== ZEAMMB73_Zm00001d033591 (Heat shock 70 kDa protein 6 chloroplastic), Zea mays ==

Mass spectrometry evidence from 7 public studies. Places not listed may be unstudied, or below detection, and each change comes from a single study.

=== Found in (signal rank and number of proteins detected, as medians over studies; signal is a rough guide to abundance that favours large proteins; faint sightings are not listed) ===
leaf | no. 120 of 1500 (3 studies, 66 to 150)
leaf (Zea mays with Bipolaris maydis) | no. 180 of 680 (1 study)
root | no. 570 of 2100 (3 studies, 290 to 610)

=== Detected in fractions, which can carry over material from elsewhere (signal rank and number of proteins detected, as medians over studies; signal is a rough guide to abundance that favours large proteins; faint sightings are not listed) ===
leaf, depleted of abundant proteins | no. 62 of 2100 (1 study)

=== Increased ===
water stress vs well-watered — leaves of drought-sensitive popcorn inbred line L61 (Zea mays var. everta) — 1.6-fold (n=3)

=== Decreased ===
PEG osmotic stress vs control in tolerant line — leaves of popcorn maize seedlings of the osmotic-tolerant inbred line 1824-2 — 1.6-fold (n=3)
PEG osmotic stress vs control in sensitive line — leaves of popcorn maize seedlings of the osmotic-sensitive inbred line 1877-3 — 2.4-fold (n=3)